== Pseudomonas aeruginosa PA3170 (Amidohydrolase-related domain-containing protein) ==

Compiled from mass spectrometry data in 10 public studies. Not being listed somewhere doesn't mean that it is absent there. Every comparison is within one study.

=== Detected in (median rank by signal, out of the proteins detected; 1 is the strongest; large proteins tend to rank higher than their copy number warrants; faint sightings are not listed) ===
cultured cells (Pseudomonas aeruginosa with Pseudomonas phage phiKZ): no. 1000 of 3300 (1 study)
cultured cells: no. 1200 of 3100 (8 studies, middle half 1100 to 1400)
cultured cells (Pseudomonas aeruginosa with Pseudomonas phage WCHPA-P1): no. 2200 of 3400 (1 study)
intracellular in epithelial cells (Pseudomonas aeruginosa with Homo sapiens): no. 2900 of 4200 (1 study)

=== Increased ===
oxaborole-resistant mutant 5 vs wild type, in Pseudomonas aeruginosa cultured in LB medium to early stationary phase: 3.2-fold (n=4)
oxaborole-resistant mutant 7 vs wild type, in Pseudomonas aeruginosa cultured in LB medium to early stationary phase: 2.9-fold (n=4)
oxaborole-resistant mutant 10 vs wild type, in Pseudomonas aeruginosa cultured in LB medium to early stationary phase: 3.3-fold (n=4)
oxaborole-resistant mutant 11 vs wild type, in Pseudomonas aeruginosa cultured in LB medium to early stationary phase: 2.6-fold (n=4)

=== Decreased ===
carbenicillin (4 h) vs untreated 4 h control, in Pseudomonas aeruginosa clinical isolate LESB58 grown in cation-adjusted Mueller-Hinton broth: 1.8-fold (n=4)